fibronectin (XP_003133690.2), Sus scrofa

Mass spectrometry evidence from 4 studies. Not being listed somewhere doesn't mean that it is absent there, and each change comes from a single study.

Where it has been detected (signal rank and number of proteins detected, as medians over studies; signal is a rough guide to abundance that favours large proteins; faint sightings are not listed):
  maxillary alveolar bone | #41 of 430 (1 study)
  mandibular alveolar bone | #53 of 400 (1 study)
  skeletal muscle | #160 of 1800 (2 studies, 150 to 180)
  skeletal muscle (upper arm) | #200 of 1600 (1 study)
  skeletal muscle (thigh) | #210 of 1700 (1 study)
  heart | #200 of 1300 (2 studies, 160 to 250)
  muscle satellite cells | #300 of 2700 (1 study)
  biceps femoris muscle | #410 of 910 (1 study)
  triceps brachii muscle | #480 of 950 (1 study)

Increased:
  DMD exon 52 deletion vs wild type, younger than 1 week — skeletal muscle of domestic pigs — 4x (n=4)
  DMD exon 52 deletion vs wild type, 4 months old — skeletal muscle of domestic pigs — 18x (n=4)